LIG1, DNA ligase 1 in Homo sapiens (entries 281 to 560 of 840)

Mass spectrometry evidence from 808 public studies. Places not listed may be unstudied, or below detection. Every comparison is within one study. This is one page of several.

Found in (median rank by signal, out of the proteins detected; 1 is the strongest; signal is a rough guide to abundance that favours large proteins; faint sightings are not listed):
- iPSC-derived microglia | no. 2300 of 6500 (1 study)
- A549-ACE2 cells (Homo sapiens with Severe acute respiratory syndrome-related coronavirus) | no. 2100 of 5700 (1 study)
- AC16 cells | no. 2300 of 6500 (2 studies, 2100 to 2500)
- H4 cells | no. 2000 of 5100 (1 study)
- NCI-H1650 cells | no. 1700 of 3300 (1 study)
- AML cells | no. 2200 of 5800 (4 studies, 1500 to 4000)
- low-grade serous ovarian carcinoma cell lines | no. 2100 of 5500 (1 study)
- CD34+ bone marrow cells | no. 1800 of 4100 (1 study)
- A375 cells | no. 2300 of 6200 (10 studies, middle half 1900 to 2400)
- HepG2 cells | no. 2300 of 6200 (19 studies, middle half 2000 to 3200)
- BJ-5ta cells | no. 2300 of 6400 (1 study)
- RT-112 cells | no. 1500 of 2600 (1 study)
- NT2-D1 cells | no. 2000 of 4800 (1 study)
- neutrophils | no. 1500 of 2500 (1 study)
- CHME3 cells | no. 1800 of 3800 (1 study)
- DAOY cells | no. 2300 of 5900 (2 studies, 2000 to 2500)
- bone marrow mesenchymal stem cells | no. 2500 of 7100 (1 study)
- OVCAR-8 cells | no. 2400 of 6300 (2 studies, 860 to 3900)
- A375R cells | no. 2200 of 5600 (1 study)
- medulloblastoma tumor | no. 2700 of 8300 (1 study)
- RERF-LC-KJ cells | no. 1700 of 3300 (1 study)
- SCaBER cells | no. 2200 of 5400 (1 study)
- glioblastoma cells | no. 2800 of 8700 (2 studies, 820 to 4800)
- CD34+ hematopoietic stem/progenitor cells | no. 2500 of 7000 (1 study)
- hTERT RPE-1 cells | no. 2600 of 7100 (3 studies, 2400 to 2900)
- melanoma | no. 2600 of 7400 (2 studies, 1500 to 3700)
- C-28/I2 cells | no. 1900 of 3800 (1 study)
- bone marrow plasma cells | no. 2300 of 5900 (1 study)
- MDA-MB-435 cells | no. 1400 of 2000 (1 study)
- NCI-H1975 cells | no. 2700 of 7900 (1 study)
- SU-DIPGXIII cells | no. 1600 of 2600 (1 study)
- HCCLM3 cells | no. 2400 of 5800 (1 study)
- AGS cells | no. 2200 of 5300 (3 studies, 940 to 2800)
- LPS141 cells | no. 2500 of 6600 (1 study)
- T47D cells | no. 2300 of 5600 (5 studies, 1200 to 2500)
- colon organoids | no. 2300 of 5400 (2 studies, 1600 to 3000)
- lung | no. 2900 of 8800 (3 studies, 2900 to 3000)
- ES-2 cells | no. 2200 of 4800 (1 study)
- AMO-1 cells | no. 2000 of 3900 (2 studies, 1700 to 2300)
- iPSC-derived astrocytes (Homo sapiens with JC polyomavirus) | no. 2800 of 7600 (1 study)
- lentoid bodies | no. 3000 of 8700 (1 study)
- HepAD38 cells | no. 2100 of 4400 (1 study)
- cerebral organoids | no. 2500 of 6100 (6 studies, 1900 to 4400)
- PANC-1 cells | no. 2600 of 6600 (5 studies, 750 to 4100)
- NLF cells | no. 1900 of 3600 (1 study)
- MIA PaCa-2 cells | no. 2500 of 6100 (6 studies, 1800 to 3200)
- Huh7 cells (Homo sapiens with SARS coronavirus) | no. 2600 of 6500 (1 study)
- pelvis | no. 2400 of 5400 (1 study)
- A1847 cells | no. 2100 of 4400 (1 study)
- HMC3 cells | no. 2900 of 8100 (2 studies, 1500 to 4400)
- LUHMES cells | no. 2200 of 4700 (2 studies, 2100 to 2400)
- NBL-S cells | no. 2000 of 3900 (1 study)
- H460 cells | no. 2200 of 4800 (2 studies, 1800 to 2700)
- iPSC-derived podocytes | no. 1900 of 3400 (1 study)
- astrocytes | no. 1600 of 2400 (1 study)
- HFF-1 cells (Homo sapiens with Human betaherpesvirus 5) | no. 2300 of 5100 (1 study)
- SW1463 cells | no. 3000 of 8600 (1 study)
- metastatic pancreatic ductal adenocarcinoma tumor | no. 2700 of 7000 (1 study)
- SUM159PT cells | no. 2500 of 5600 (5 studies, 1400 to 3100)
- ovarian tumor | no. 3000 of 8100 (2 studies)
- MNT-1 cells | no. 2500 of 5800 (2 studies, 2100 to 3000)
- SQ20B cells | no. 1900 of 3200 (1 study)
- iPSC-derived neurons | no. 2900 of 7500 (4 studies, 2100 to 5500)
- fibroblasts | no. 2900 of 7300 (3 studies, 2400 to 3900)
- Merkel cell carcinoma xenograft tumor (Homo sapiens with Mus musculus) | no. 3500 of 11000 (1 study)
- 451Lu cells | no. 2100 of 4000 (1 study)
- Hep3B2.1-7 cells | no. 2700 of 6600 (1 study)
- brain microvascular endothelial cells | no. 2700 of 6500 (2 studies, 2300 to 3100)
- iPSC-derived myoblasts | no. 2600 of 5700 (1 study)
- RMG-1 cells | no. 1700 of 2500 (1 study)
- 2102Ep cells | no. 1900 of 3200 (1 study)
- EA.hy926 cells | no. 3000 of 7900 (2 studies, 3000 to 3100)
- Capan-2 cells | no. 2400 of 4900 (1 study)
- mesenchymal stem cells | no. 2800 of 6900 (2 studies, 2300 to 3400)
- BE(2)-C cells | no. 2500 of 5400 (2 studies, 1300 to 3700)
- pancreatic stellate cells | no. 2200 of 4200 (1 study)
- WM-266-4 cells | no. 1700 of 2500 (1 study)
- HT-1080 cells | no. 2200 of 4200 (3 studies, 1600 to 2200)
- soleus muscle | no. 2600 of 5800 (1 study)
- Hs 578T cells | no. 2600 of 5600 (2 studies, 1200 to 4000)
- H1299 cells | no. 3000 of 7500 (2 studies, 2500 to 3500)
- patient-derived tumoroids | no. 2800 of 6600 (1 study)
- H1792 cells | no. 1900 of 2900 (1 study)
- leukemic stem/progenitor cells | no. 3100 of 7800 (1 study)
- brainstem organoids | no. 1900 of 3000 (1 study)
- H441 cells | no. 3100 of 7700 (2 studies, 2600 to 3600)
- iPSC-derived macrophages | no. 3300 of 9100 (1 study)
- NCI-H23 cells | no. 2700 of 6100 (2 studies, 2000 to 3400)
- fibroblasts (Homo sapiens with human cytomegalovirus) | no. 2800 of 6600 (1 study)
- skin fibroblasts | no. 2200 of 4100 (3 studies, 2000 to 3500)
- HCT-15 cells | no. 2700 of 5900 (2 studies, 1400 to 4000)
- epidermis | no. 1800 of 2600 (1 study)
- OV81.2 cells | no. 3000 of 7200 (1 study)
- WPMY-1 cells | no. 1900 of 3100 (1 study)
- RPE-1 cells | no. 2400 of 4600 (1 study)
- THP-1 macrophages | no. 2200 of 3900 (2 studies, 1400 to 3000)
- NCI-H2030 cells | no. 2700 of 5600 (2 studies, 2300 to 3000)
- SaOS-2 cells | no. 3000 of 7000 (1 study)
- NIH:OVCAR-3 cells | no. 2500 of 4900 (1 study)
- mobilized peripheral blood CD34+ cells | no. 3300 of 8300 (1 study)
- RCC4 cells | no. 2900 of 6300 (1 study)
- LNCaP cells | no. 2900 of 6300 (4 studies, 2400 to 3500)
- A431/CCKBR cells | no. 2200 of 3500 (1 study)
- HBEC3-KT cells | no. 2500 of 4600 (1 study)
- ARPE-19 cells | no. 3400 of 8300 (1 study)
- luminal progenitor cells | no. 2800 of 5800 (1 study)
- OVSAHO cells | no. 2600 of 5000 (1 study)
- vertebra | no. 2800 of 5700 (1 study)
- HPNE cells | no. 2600 of 4900 (1 study)
- PC-3 cells | no. 3200 of 7200 (6 studies, 1400 to 3500)
- SNU-423 cells | no. 3100 of 6600 (1 study)
- Calu-3 cells | no. 3300 of 7400 (2 studies, 2100 to 4400)
- OECM-1 cells | no. 3100 of 6700 (1 study)
- enteroids | no. 3000 of 6300 (1 study)
- iPSC-derived neural cells | no. 3500 of 8300 (1 study)
- pancreatic neuroendocrine neoplasm | no. 3200 of 7000 (1 study)
- double-positive cells | no. 2900 of 5800 (1 study)
- HMEC-1 cells | no. 2200 of 3300 (1 study)
- spleen | no. 2200 of 3200 (1 study)
- U-87 MG cells | no. 3400 of 7900 (2 studies, 3100 to 3800)
- peripheral blood mononuclear cells | no. 3000 of 5900 (3 studies, 2500 to 4300)
- SK-N-BE(2) cells | no. 3200 of 6800 (2 studies, 2300 to 4000)
- MDA-MB-415 cells | no. 2400 of 4000 (1 study)
- peripheral blood leukemia cells | no. 2900 of 5600 (3 studies, 2700 to 3400)
- tonsil | no. 2700 of 5000 (1 study)
- skeletal muscle fibers | no. 2200 of 3200 (1 study)
- glioma stem cells | no. 3600 of 8500 (2 studies, 3100 to 4100)
- ECRF24 cells | no. 2200 of 3300 (1 study)
- pancreatic cancer cells | no. 3300 of 7000 (2 studies, 2200 to 4500)
- iPSC-derived midbrain progenitor cells | no. 3200 of 6700 (1 study)
- brain endothelial cells | no. 3700 of 8500 (1 study)
- EBC-1 cells | no. 3300 of 7100 (1 study)
- Huh7 xenograft tumor (Homo sapiens with Mus musculus) | no. 2600 of 4400 (1 study)
- Expi293F cells | no. 2300 of 3400 (1 study)
- DU145 cells | no. 3200 of 6200 (2 studies, 2700 to 3700)
- differentiated neural progenitor cells | no. 3100 of 5900 (1 study)
- CD4+ CAR-T cells | no. 2900 of 5100 (1 study)
- NCI-H292 cells | no. 3100 of 6000 (1 study)
- MCF10A cells | no. 3500 of 7300 (4 studies, 2300 to 4200)
- peripheral blood AML blasts | no. 3000 of 5500 (1 study)
- pluripotent stem cells | no. 3100 of 5600 (1 study)
- GAMG cells | no. 3400 of 7000 (2 studies, 2700 to 4200)
- dental pulp stem cells | no. 2700 of 4400 (1 study)
- OVCAR-3 cells | no. 3900 of 8700 (2 studies, 3000 to 4700)
- aortic endothelial cells | no. 3800 of 8600 (1 study)
- HCC1937 cells | no. 2700 of 4100 (1 study)
- HMy2.C1R cells | no. 3700 of 7700 (1 study)
- N/TERT keratinocytes | no. 2900 of 4700 (1 study)
- MRC-5 cells | no. 3000 of 4700 (2 studies, 2100 to 3800)
- memory T cells | no. 3200 of 5500 (1 study)
- HFFF-TERT fibroblasts (Homo sapiens with Human betaherpesvirus 5) | no. 3600 of 7000 (2 studies, 3400 to 3800)
- HPAF-II cells | no. 3000 of 4900 (1 study)
- neurons | no. 3300 of 5800 (1 study)
- fibroblasts (Homo sapiens with Human betaherpesvirus 5) | no. 3600 of 6900 (1 study)
- cardiac organoids | no. 3500 of 6600 (1 study)
- breast tumor | no. 3600 of 6700 (1 study)
- skin tumor | no. 3600 of 6500 (1 study)
- CaOV3 cells | no. 3200 of 5000 (1 study)
- endothelial colony forming cells | no. 4100 of 8300 (1 study)
- colorectal tumor | no. 4100 of 8000 (2 studies, 4000 to 4200)
- naive T cells | no. 3300 of 5400 (1 study)
- HFF-1 cells | no. 3900 of 7200 (2 studies, 2800 to 4900)
- intestinal epithelial cell monolayers | no. 3400 of 5500 (1 study)
- testis | no. 3500 of 5700 (1 study)
- cancer-associated fibroblasts | no. 3800 of 6700 (2 studies, 3400 to 4300)
- transplanted colon organoids | no. 3200 of 4700 (1 study)
- HUVEC | no. 4100 of 7500 (4 studies, 3400 to 4200)
- tumor pericytes | no. 3500 of 5600 (1 study)
- liver sinusoidal endothelial cells | no. 3900 of 6800 (1 study)
- lung endothelial cells | no. 4400 of 8500 (1 study)
- kidney endothelial cells | no. 4400 of 8500 (1 study)
- skull | no. 3500 of 5100 (1 study)
- placenta barrier model | no. 4100 of 7000 (1 study)
- jejunal enteroids | no. 4100 of 6700 (1 study)
- iPSC-derived retinal pigment epithelium | no. 4400 of 7600 (1 study)
- IMR-90 cells | no. 4300 of 7500 (1 study)
- dermal fibroblasts | no. 4200 of 7100 (2 studies, 3000 to 5500)
- HFFF-TERT fibroblasts (Homo sapiens with human cytomegalovirus) | no. 3800 of 5800 (1 study)
- prostate cancer organoids | no. 4300 of 7100 (1 study)
- MRC-5 cells (Homo sapiens with Simian adenovirus Y25 with Severe acute respiratory syndrome coronavirus 2) | no. 3900 of 5900 (1 study)
- kidney tubular epithelial cells | no. 4900 of 9200 (1 study)
- HFFF2 cells | no. 4200 of 6700 (1 study)
- head and neck squamous cell carcinoma tumor | no. 4900 of 9200 (1 study)
- SK-N-BE(2) cells (Homo sapiens with Human alphaherpesvirus 3) | no. 3800 of 5600 (1 study)
- blastocyst | no. 3900 of 5800 (1 study)
- pericytes (Homo sapiens with Severe acute respiratory syndrome coronavirus 2) | no. 4200 of 6500 (1 study)
- umbilical vein endothelial cells | no. 4000 of 5900 (2 studies, 3500 to 4500)
- cholangiocytes | no. 4600 of 7500 (1 study)
- pericytes (Homo sapiens with Human immunodeficiency virus 1 with Severe acute respiratory syndrome coronavirus 2) | no. 4300 of 6500 (1 study)
- mesangial cells | no. 4500 of 6800 (1 study)
- pericytes | no. 4400 of 6500 (1 study)
- colon goblet cells | no. 4700 of 6800 (1 study)
- liver endothelial cells | no. 5200 of 8400 (1 study)
- cardiac endothelial cells | no. 5500 of 8400 (1 study)
- blood outgrowth endothelial cells | no. 5800 of 8300 (1 study)

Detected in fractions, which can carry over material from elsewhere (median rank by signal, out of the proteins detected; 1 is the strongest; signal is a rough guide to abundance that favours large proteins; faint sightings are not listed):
- HEK293T cells, gel filtration complex fractions | no. 230 of 1500 (1 study)
- MDS-L cells, nucleus | no. 340 of 2400 (1 study)
- SU-DHL-5 cells, chromatin | no. 460 of 3400 (1 study)
- U2OS cells, nucleus | no. 510 of 3100 (1 study)
- fibroblasts, nucleus | no. 760 of 6600 (1 study)
- fibroblasts, nucleus (Homo sapiens with Murine respirovirus) | no. 840 of 6600 (1 study)
- fibroblasts, cytosol (Homo sapiens with Murine respirovirus) | no. 800 of 5900 (1 study)
- K562 cells, NP-40-soluble fraction | no. 800 of 5400 (1 study)
- fibroblasts, cytosol | no. 880 of 6100 (1 study)
- Huh7 cells, cytoplasm | no. 890 of 5700 (1 study)
- HEK293 cells, cytosol | no. 790 of 3500 (1 study)
- Jurkat cells, extracellular vesicles | no. 950 of 4600 (1 study)
- naive pluripotent stem cells, chromatin | no. 1200 of 5600 (1 study)

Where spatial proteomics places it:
- cytosol (UniProt gives nucleus) | U2OS cells, Flp-In 293 cells, HEK293 cells, CFBE41o- cells, A549 cells
- nucleus | NCI-H1568 cells, NCI-H1975 cells, NCI-H2009 cells, NCI-H727 cells, HCT116 cells
- nucleosol | HCC827 cells, MCF7 cells, NCI-H322 cells

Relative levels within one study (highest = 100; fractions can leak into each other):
- HCC1954 cells 100, LCC2 cells 95, MCF7 cells 93, HCC70 cells 92, down to BT-549 cells 49
- MCF7 cells 100, CAL-51 cells 91, BT-20 cells 87, HCC1143 cells 81, down to MDA-MB-157 cells 35
- MDA-MB-453 cells 100, MDA-MB-468 cells 61, MDA-MB-231 cells 47, HCC1599 cells 46, down to SUM185PE cells 30
- embryoid bodies 100, induced pluripotent stem cells 97, foreskin fibroblasts 29
- NB4 cells 100, THP-1 cells 67, KG-1a cells 65, KG-1 cells 60, down to Mono-Mac-6 cells 19
- P12-ICHIKAWA cells 100, MOLT-3 cells 87, COG-LL-317 cells 87, KARPAS-45 cells 82, down to MN-60 cells 30
- induced pluripotent stem cells 100, HUVEC 15, iPSC-derived endothelial cells 12
- Jurkat cells 100, SK-N-AS cells 32, CAL-33 cells 31, HEK293T cells 27
- PH5CH hepatocytes 100, HuH-1 cells 82, HLE cells 65, HLF cells 65, down to PLC/PRF/5 cells 22
- Jurkat cells 100, SK-MEL-147 cells 61, BLM cells 55, K562 cells 55, down to NCI-H1975 cells 27
- HPAC cells 100, SW1990 cells 80, Panc 10.05 cells 73, AsPC-1 cells 64, down to PANC-1 cells 26
- Jurkat cells 100, U2OS cells 93, K562 cells 84, HEK293 cells 65, down to LNCaP cells 7
- PH5CH cells 100, PH5CH-LTm cells 88, HuH-1 cells 83, PH5CM-LTb1 cells 66, down to PLC/PRF/5 cells 22
- PANC-1 cells 100, PANC-1 and stellate cell co-culture 78
- IGROV1 cells 100, KURAMOCHI cells 75, A2780 cells 66, JHOC-5 cells 63, down to CaOV3 cells 24
- fractions of neural stem cells: cytosol 100, whole 84, nucleus 42

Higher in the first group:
- 22Rv1 prostate cancer cells vs benign RWPE-1 cells, both in MEM — human 22Rv1 prostate cancer cells vs human RWPE-1 benign prostate epithelial cells — 1.9× (n=3)
- cisplatin-resistant vs control — human A549 lung adenocarcinoma cells — 1.6× (n=3)
- EBV infection (4 days) vs uninfected — primary B cells isolated from human peripheral blood and cultured — 3.6× (n=3)
- EBV infection (7 days) vs uninfected — primary B cells isolated from human peripheral blood and cultured — 2.9× (n=3)
- EBV infection (14 days) vs uninfected — primary B cells isolated from human peripheral blood and cultured — 2.4× (n=3)
- EBV infection (28 days) vs uninfected — primary B cells isolated from human peripheral blood and cultured — 2.3× (n=3)
- 3D culture vs 2D culture — human C3A hepatocellular carcinoma cells — 1.6× (n=3)
- 96 h after BCR stimulation vs before stimulation — primary chronic lymphocytic leukemia B cells from peripheral blood of patients, cultured ex vivo — 1.9× (n=6)
- colorectal cancer tumor vs adjacent normal tissue — colon tissue from colorectal cancer patients — 1.6× (n=45)
- heat shock vs control — crude chromatin fraction of human HEK293 cells — 11× (n=3)
- heat shock followed by recovery vs control — crude chromatin fraction of human HEK293 cells — 7.5× (n=3)
- day 11 vs day 7 of culture — human hematopoietic stem cells cultured ex vivo — 2.1× (n=4)
- HCMV infection (72 h) vs mock, in wild-type cells — human HFF-1 foreskin fibroblasts — 6× (n=4)
- HCMV infection (48 h) vs mock, in ZAP knockout cells — human HFF-1 foreskin fibroblasts — 1.9× (n=4)
- HCMV infection (72 h) vs mock, in ZAP knockout cells — human HFF-1 foreskin fibroblasts — 4.8× (n=4)
- 10 h (G2) vs 0 h after release from palbociclib arrest — human hTERT-RPE-1 cells synchronised with palbociclib — 1.5× (n=2)
- 15 h (M/early G1) vs 0 h after release from palbociclib arrest — human hTERT-RPE-1 cells synchronised with palbociclib — 1.6× (n=2)
- iPSC 201B7 vs parental dermal fibroblasts — human induced pluripotent stem cells 201B7 vs human dermal fibroblasts HDF1388 in culture — 4.1× (n=3)
- JC polyomavirus infection (day 21) vs mock infection — small extracellular vesicles from the supernatant of human iPSC-derived astrocytes — quantified only in JCPyV D21 (n=4)
- JC polyomavirus infection (day 28) vs mock infection — small extracellular vesicles from the supernatant of human iPSC-derived astrocytes — quantified only in JCPyV D28 (n=4)
- passage 0 vs day 17 of differentiation — human induced pluripotent stem cells differentiated into keratinocytes in culture — 1.6× (n=5)
- PUM2 siRNA vs non-targeting siRNA — human KGN granulosa tumor cells — 1.8× (n=3)
- day 34 vs day 22 of differentiation — kidney organoids differentiated from human induced pluripotent stem cells — 1.5× (n=3)
- squamous cell carcinoma vs adenocarcinoma — early-stage non-small cell lung cancer tumours — 1.6× (n=32)
- large cell carcinoma vs adenocarcinoma — early-stage non-small cell lung cancer tumours — 1.6× (n=22)
- large cell neuroendocrine carcinoma vs adenocarcinoma — early-stage non-small cell lung cancer tumours — 2.5× (n=10)
- Melbourne Medium vs conventional DMEM, both in 2D culture — human MDA-MB-231 breast cancer cells — 1.7× (n=4)
- actinomycin D (18 h) vs untreated — human MDA-MB-231 breast cancer cells — 1.7× (n=5)
- fragile X syndrome vs control — neurons differentiated from human pluripotent stem cells — 1.9× (n=4)
- signet ring carcinoma cells vs non-cancerous epithelial cells — laser-microdissected cells from formalin-fixed prostate tissue of a patient with signet ring cell carcinoma — 3.1× (n=3)
- 48 h after enzymatic dissociation vs undissociated monolayer — human induced pluripotent stem cell-derived retinal pigment epithelium monolayers — 1.9× (n=3)
- palbociclib alone (enlarged) vs palbociclib plus Torin1 for 6 days — human RPE1 cells arrested in G1 with palbociclib — 2.1× (n=3)
- enlarged cells vs contact-inhibited cells, both in palbociclib for 6 days — human RPE1 cells arrested in G1 with palbociclib — 2.5× (n=3)
- type B3 thymoma vs type A thymoma — human thymus tissue — 3.4× (n=5)
- DYRK1A knockdown (doxycycline 72 h) vs same cells without doxycycline — human U251 glioblastoma cells carrying doxycycline-inducible shRNA — 1.6× (n=3)
- temozolomide for 3 days vs untreated — human U251 glioblastoma cells under continuous temozolomide treatment — 1.5× (n=5)
- 32 °C vs 37 °C in CPSF6 knockdown cells — human U-2 OS osteosarcoma cells — 2.6× (n=4)
- H2O2 (5 min) vs untreated — chromatin fraction of human U2OS cells — 1.6× (n=4)
- H2O2 (20 min) vs untreated — chromatin fraction of human U2OS cells — 1.6× (n=4)

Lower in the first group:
- 6 Gy irradiation (48 h) vs untreated, in PBRM1 knockout cells — human 1BR3-hTERT immortalized fibroblasts — 2.4× (n=2)
- gefitinib (48 h) vs untreated, both with control siRNA — human A431 epidermoid carcinoma cells — 1.4× (n=3)
- NS1 G184R vs NS1 G184 virus (F103/M106 background) — human A549 cells — 1.5× (n=6)
- bleomycin (60 ug/mL, 72 h) vs DMSO control — human A549 lung adenocarcinoma cells — 1.6× (n=5)
- dexamethasone (1 µM, 48 h) vs untreated — human A549 lung adenocarcinoma cells — 1.7× (n=4)
- influenza A virus infection (18 h) vs mock — human A549 cells — 1.5× (n=3)
- doxycycline-induced EWSR1-FLI1 knockdown vs untreated — human A673 Ewing sarcoma cells with doxycycline-inducible EWSR1-FLI1 shRNA — 1.8× (n=3)
- LPS (24 h) vs untreated — differentiated polarized monolayers of human ARPE-19 cells — 1.4× (n=3)
- osteogenic induction for 14 days vs growth medium (day 0), mock control cells — human ASC/TERT1 adipose-derived mesenchymal stem cells carrying an empty vector — 2.2× (n=3)
- 20 µM E2 vs untreated — human BT474 breast cancer cells — 2.3× (n=4)
- tazemetostat vs DMSO, wild-type HIV-1 infection — human CD4+ T cells infected in vitro with wild-type HIV-1 — 1.8× (n=6)
- differentiated cells vs stem cells — differentiated epithelial cells of human colon organoids grown in vitro vs stem cells of human colon organoids grown in vitro — 1.7× (n=3)
- interferon gamma (600 ng/ml, 48 h) vs DMSO vehicle control — colorectal cancer patient-derived organoid cells expanded in culture — 1.7× (n=3)
- cortical organoids (IDMA medium) vs undifferentiated iPSCs — 10-week cortical organoids differentiated from human induced pluripotent stem cells vs human induced pluripotent stem cells (UCLiOO017-A-1 line) — 36× (n=3)